**Saccharomyces cerevisiae PFS1, Prospore formation at selected spindle poles protein 1 [P38872]**

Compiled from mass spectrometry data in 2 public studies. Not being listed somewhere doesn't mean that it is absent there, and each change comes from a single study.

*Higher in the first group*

- diploid SK1 budding yeast cells; 10 h vs 0 h in sporulation medium: 1.7-fold (n=3)

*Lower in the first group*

- diploid SK1 budding yeast cells; ndt80 deletion vs wild type, both at 10 h in sporulation medium: 2-fold (n=3)

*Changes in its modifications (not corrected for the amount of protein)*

- T206 phosphorylation (P38872): meiotic Saccharomyces cerevisiae SK1 GAL-NDT80 GAL4.ER cells synchronised by prophase I arrest and release; 80 min (anaphase I) vs 50 min (metaphase I) after prophase I release: 3.5-fold higher (n=2)
- T50 phosphorylation (P38872): meiotic Saccharomyces cerevisiae SK1 GAL-NDT80 GAL4.ER cells synchronised by prophase I arrest and release; 80 min (anaphase I) vs 50 min (metaphase I) after prophase I release: 2.5-fold higher (n=2)